== Ruvbl2, RuvB-like 2, Mus musculus (entries 1 to 225 of 450) ==

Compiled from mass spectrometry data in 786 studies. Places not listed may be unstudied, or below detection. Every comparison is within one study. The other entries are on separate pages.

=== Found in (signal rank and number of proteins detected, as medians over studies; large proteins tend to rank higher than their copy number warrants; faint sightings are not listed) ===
- blood myeloid cells; #130 of 6000 (1 study)
- mini-oocytes; #190 of 6000 (1 study)
- E0771 cells; #210 of 6000 (1 study)
- blood progenitor cells; #250 of 8300 (1 study)
- pancreatic cancer organoids; #210 of 5100 (1 study)
- N9 microglia; #240 of 6300 (1 study)
- NSC-34 cells; #260 of 6300 (1 study)
- NCU10K cells; #200 of 3600 (1 study)
- posterior presomitic mesoderm; #290 of 7400 (1 study)
- somites; #300 of 7500 (1 study)
- round spermatids; #270 of 6100 (2 studies, 100 to 430)
- activated CD4+ T cells; #240 of 4600 (2 studies)
- anterior presomitic mesoderm; #310 of 7500 (1 study)
- preCFU-E bone marrow progenitors; #240 of 4400 (1 study)
- head; #280 of 5800 (1 study)
- activated B cells; #330 of 7800 (2 studies, 310 to 340)
- Th2 cells; #320 of 7200 (2 studies, 200 to 430)
- muscle satellite cells; #200 of 2700 (1 study)
- mIMCD-3 cells; #270 of 5100 (2 studies, 230 to 320)
- cortical neurons (Mus musculus with West Nile virus); #270 of 4800 (1 study)
- B16-F10 cells; #330 of 7400 (1 study)
- spleen B cells; #300 of 5900 (2 studies, 280 to 320)
- LLC cells; #290 of 5500 (1 study)
- lymph node T cells; #330 of 7000 (1 study)
- hematopoietic stem cells; #160 of 1500 (3 studies, 100 to 280)
- induced regulatory T cells; #250 of 3800 (1 study)
- pluripotent stem cells; #340 of 7000 (1 study)
- LM3 cells; #320 of 5800 (1 study)
- B cells; #320 of 6000 (3 studies, 310 to 740)
- alveolar type 2 cells; #260 of 3700 (1 study)
- preMegE bone marrow progenitors; #280 of 4200 (1 study)
- retinal progenitor cells; #300 of 4700 (1 study)
- KPK cells; #270 of 3700 (1 study)
- spermatogonia; #340 of 5900 (2 studies, 250 to 430)
- cytotoxic T cells; #360 of 6600 (5 studies, 310 to 530)
- fetal liver HSPCs; #270 of 3800 (1 study)
- neocortex; #320 of 5100 (1 study)
- bone marrow pro/pre-B cells; #290 of 4200 (1 study)
- pre-B cells; #260 of 3000 (2 studies, 200 to 310)
- activated splenocytes; #340 of 5000 (1 study)
- gastruloids; #340 of 5000 (1 study)
- CD8+ T cells; #390 of 6500 (15 studies, middle half 310 to 440)
- naive CD8+ T cells; #330 of 4700 (2 studies, 310 to 360)
- type II pneumocytes; #190 of 1600 (1 study)
- neuroblastoma tumor; #440 of 8200 (2 studies, 270 to 610)
- embryo head; #420 of 7400 (1 study)
- hematopoietic progenitor cells; #400 of 6600 (1 study)
- Th17 cells; #340 of 4600 (2 studies, 230 to 440)
- B16 cells; #370 of 5600 (1 study)
- spermatocytes; #420 of 7000 (1 study)
- embryonic stem cells; #350 of 4900 (26 studies, middle half 280 to 410)
- kidney medullary cells; #330 of 4200 (1 study)
- ovary; #420 of 6900 (2 studies, 350 to 500)
- T-cell blasts; #330 of 4100 (1 study)
- Ba/F3 cells; #370 of 4900 (3 studies, 260 to 450)
- orthotopic ovarian tumor; #160 of 930 (1 study)
- BMA3.1A7 cells; #400 of 5500 (1 study)
- T cells; #390 of 5100 (4 studies, 360 to 440)
- embryo; #410 of 5400 (2 studies, 240 to 570)
- cancer-associated fibroblasts; #410 of 5500 (1 study)
- dorsal root ganglion macrophages; #240 of 1900 (1 study)
- Pfa1 cells; #360 of 4100 (1 study)
- lung tumor-derived cells; #240 of 1800 (1 study)
- natural killer cells; #380 of 4600 (2 studies)
- leukemia stem cells; #440 of 6100 (2 studies, 400 to 480)
- CGR8 cells; #440 of 6000 (1 study)
- iKras PDAC cells; #410 of 5100 (1 study)
- cortical astrocytes; #470 of 6500 (1 study)
- testis; #420 of 5200 (9 studies, middle half 340 to 690)
- MutuDC cells; #480 of 6400 (1 study)
- lung adenocarcinoma cells; #440 of 5500 (1 study)
- cortical cultures (Mus musculus with Human alphaherpesvirus 1); #380 of 4100 (1 study)
- KP-1 cells; #360 of 3600 (1 study)
- cortical cultures; #310 of 2700 (2 studies, 210 to 410)
- IMG microglial cells; #530 of 7700 (2 studies, 470 to 590)
- marginal zone B cells; #420 of 4900 (1 study)
- J774A.1 cells; #470 of 5900 (1 study)
- spleen T cells; #350 of 3300 (1 study)
- splenic marginal zone B cells; #420 of 4900 (1 study)
- forebrain; #530 of 7600 (1 study)
- fibroblasts; #490 of 6400 (2 studies, 470 to 510)
- RAW264.7 cells; #380 of 3800 (6 studies, 280 to 540)
- CD4+ T cells; #490 of 6100 (9 studies, middle half 340 to 510)
- lung tumor; #460 of 5000 (2 studies, 390 to 520)
- spinal cord stem cell cultures; #460 of 4900 (1 study)
- inhibitory forebrain neurons; #400 of 3800 (1 study)
- immortalized bone marrow-derived macrophages; #440 of 4400 (5 studies, 270 to 630)
- blastocyst; #430 of 4200 (5 studies, 300 to 550)
- RAW264.7 cells (Mus musculus with Streptococcus suis); #360 of 2800 (1 study)
- neural retina; #540 of 6200 (2 studies, 510 to 560)
- CT26 cells; #310 of 2100 (1 study)
- immortalized macrophages; #410 of 3400 (2 studies, 260 to 560)
- naive CD4+ T cells; #410 of 3500 (4 studies, 180 to 490)
- peritoneal mast cells; #480 of 4700 (1 study)
- colon epithelium (Mus musculus with Citrobacter rodentium); #560 of 6300 (1 study)
- LSK hematopoietic stem and progenitor cells; #280 of 1500 (1 study)
- hepatoma cells; #660 of 8600 (1 study)
- thymus; #630 of 7800 (3 studies, 360 to 730)
- Hoxb8-FL cells; #370 of 2600 (1 study)
- AML cells; #540 of 5600 (1 study)
- ML-1 cells; #600 of 7000 (1 study)
- tenocytes; #580 of 6200 (1 study)
- glomeruli; #720 of 9700 (1 study)
- tail tendon; #350 of 2300 (1 study)
- bEnd.3 cells; #540 of 5300 (2 studies, 520 to 560)
- bone marrow stromal cells; #210 of 800 (1 study)
- forebrain excitatory neurons; #510 of 4700 (1 study)
- small cell lung cancer cells; #560 of 5700 (1 study)
- cortical thymic epithelial cells; #400 of 2900 (1 study)
- MH22a cells; #600 of 6300 (1 study)
- late 2-cell embryo; #550 of 5200 (2 studies, 420 to 680)
- muscle stem cells; #580 of 5900 (2 studies, 520 to 650)
- morula; #380 of 2400 (4 studies, 360 to 730)
- C2C12 cells; #620 of 6100 (2 studies, 500 to 730)
- activated T cells; #380 of 2300 (1 study)
- primary myoblasts; #570 of 5000 (2 studies, 460 to 680)
- spleen; #620 of 6100 (13 studies, middle half 590 to 780)
- spinal cord neural stem cells; #590 of 5400 (1 study)
- MEF cells; #580 of 5100 (1 study)
- AML12 cells; #520 of 4100 (3 studies, 350 to 580)
- MII oocytes; #580 of 5200 (3 studies, 440 to 790)
- intestinal crypts; #500 of 3800 (2 studies, 490 to 520)
- NIH-3T3 cells; #550 of 4300 (9 studies, middle half 420 to 630)
- late 1-cell embryo; #610 of 5200 (2 studies, 450 to 780)
- neural progenitor cells; #410 of 2400 (3 studies, 260 to 420)
- BV-2 cells; #660 of 6000 (5 studies, 460 to 690)
- full-grown oocytes; #480 of 3200 (2 studies, 370 to 590)
- forearm bone; #680 of 6400 (1 study)
- peritoneal exudate cells; #590 of 4700 (1 study)
- liver sinusoidal endothelial cells; #700 of 6500 (1 study)
- microglia; #650 of 5600 (10 studies, middle half 600 to 1000)
- CLU177 cells; #560 of 4100 (1 study)
- embryonic fibroblasts; #600 of 4800 (26 studies, middle half 480 to 800)
- reticulocytes; #390 of 2000 (1 study)
- cecal submucosal edema; #400 of 2100 (1 study)
- calvaria; #610 of 4600 (1 study)
- bone marrow monocytes; #580 of 4100 (1 study)
- nucleus pulposus; #590 of 4300 (1 study)
- neural stem cells; #560 of 3600 (4 studies, 230 to 650)
- Hoxb8 progenitor cells; #650 of 4800 (1 study)
- podocytes; #700 of 5500 (2 studies, 680 to 720)
- bone marrow neutrophils; #580 of 3700 (4 studies, 470 to 860)
- colon (Mus musculus with Citrobacter rodentium); #660 of 4700 (1 study)
- skin fibroblasts; #710 of 5400 (1 study)
- peritoneal macrophages; #800 of 6800 (1 study)
- preosteoclasts; #720 of 5600 (1 study)
- lung fibroblasts; #820 of 7100 (1 study)
- bone marrow inflammatory monocytes; #800 of 6700 (1 study)
- lung neutrophils; #620 of 4000 (2 studies, 540 to 700)
- embryonic cerebral cortex; #780 of 6200 (2 studies, 530 to 1000)
- pancreatic cancer cells; #850 of 7100 (1 study)
- pelvis; #790 of 6100 (1 study)
- mast cells; #820 of 6600 (1 study)
- RIL-175 cells; #450 of 1900 (1 study)
- oocytes; #470 of 2000 (7 studies, 240 to 890)
- germinal vesicle oocytes; #640 of 3800 (2 studies, 550 to 740)
- 8-cell embryo; #460 of 1900 (4 studies, 370 to 800)
- splenic red pulp macrophages; #850 of 6400 (1 study)
- glomerular endothelial cells; #670 of 4000 (1 study)
- blood basophils; #650 of 3700 (1 study)
- nucleus accumbens; #780 of 5400 (1 study)
- astrocytes; #890 of 6800 (2 studies, 820 to 960)
- mesangial cells; #640 of 3500 (1 study)
- Neuro-2a cells; #790 of 5200 (4 studies, 430 to 1200)
- calvarial osteoblasts; #760 of 4800 (1 study)
- ileum; #860 of 6100 (1 study)
- spinal cord macrophages; #1000 of 8400 (1 study)
- intestinal organoids; #750 of 4600 (3 studies, 580 to 1200)
- Y1 cells; #650 of 3400 (1 study)
- cardiac outflow tract; #880 of 6200 (1 study)
- pancreatic epithelial cells; #820 of 5400 (1 study)
- cortical GFP-negative cells; #710 of 3900 (2 studies, 580 to 830)
- γδT17 cells; #880 of 6100 (1 study)
- cultured microglia; #970 of 7000 (1 study)
- pancreatic beta cells; #600 of 2700 (2 studies, 330 to 880)
- EpH4 cells; #500 of 1800 (1 study)
- cortical neurons; #820 of 4900 (9 studies, middle half 650 to 970)
- Hepa 1-6 cells; #920 of 6100 (2 studies, 770 to 1100)
- mammary tumor cells; #630 of 2800 (2 studies, 300 to 960)
- pericytes; #850 of 5000 (1 study)
- distal colon; #930 of 6000 (1 study)
- lens; #670 of 3100 (2 studies, 590 to 750)
- retina; #670 of 3000 (16 studies, middle half 500 to 910)
- MPC3 cells; #620 of 2500 (1 study)
- colon epithelial cells; #850 of 4700 (5 studies, 410 to 1500)
- PMJ2-R cells; #240 of 370 (1 study)
- lineage-negative bone marrow cells; #790 of 4000 (1 study)
- colon crypt stem cells; #510 of 1600 (1 study)
- 4-cell embryo; #530 of 1700 (4 studies, 390 to 720)
- cone photoreceptors; #430 of 1100 (1 study)
- diaphragm; #1000 of 6100 (1 study)
- midbrain; #920 of 5100 (1 study)
- femur; #790 of 3700 (2 studies, 750 to 830)
- Pfa1 embryonic fibroblasts; #570 of 1900 (1 study)
- reprogrammed hepatocytes; #810 of 3800 (1 study)
- bone marrow-derived macrophages; #860 of 4300 (12 studies, middle half 640 to 1100)
- primary neurons; #1300 of 9200 (1 study)
- bone marrow; #880 of 4400 (4 studies, 660 to 1200)
- paw skin; #1100 of 6900 (2 studies, 1000 to 1200)
- lens fiber cells; #640 of 2300 (1 study)
- osteoclasts; #790 of 3400 (1 study)
- lung; #980 of 5400 (20 studies, middle half 780 to 1500)
- proximal colon; #1000 of 5900 (1 study)
- liver endothelial cells; #870 of 4100 (1 study)
- glomerulus; #890 of 4200 (5 studies, 650 to 1200)
- pancreatic islets; #1100 of 5900 (5 studies, 610 to 1500)
- hippocampal neurons; #1200 of 7300 (2 studies, 430 to 2000)
- kidney glomerulus; #1300 of 8800 (1 study)
- macrophages; #1000 of 5500 (2 studies, 940 to 1100)
- alveolar macrophages; #900 of 4000 (1 study)
- lymph node fibroblastic reticular cells; #750 of 2800 (1 study)
- splenic CD4+ T cells; #590 of 1700 (1 study)
- rod photoreceptors; #470 of 1100 (1 study)
- granulosa cells; #830 of 3200 (1 study)
- thoracic aorta; #1300 of 7900 (1 study)
- colon absorptive progenitor cells; #600 of 1600 (1 study)
- sublingual gland; #930 of 3900 (1 study)
- sciatic nerve; #1100 of 5500 (6 studies, 700 to 1500)
- cortico-hippocampal neurons; #930 of 3800 (1 study)
- large intestine; #1300 of 7300 (1 study)
- visceral adipose tissue; #1200 of 6300 (2 studies, 650 to 1800)
- colon secretory progenitor cells; #520 of 1100 (1 study)
- Hoxb8-derived macrophages; #1100 of 5100 (2 studies, 1000 to 1200)
- cochlea; #560 of 1300 (1 study)
- intestinal epithelial cells; #1300 of 7300 (1 study)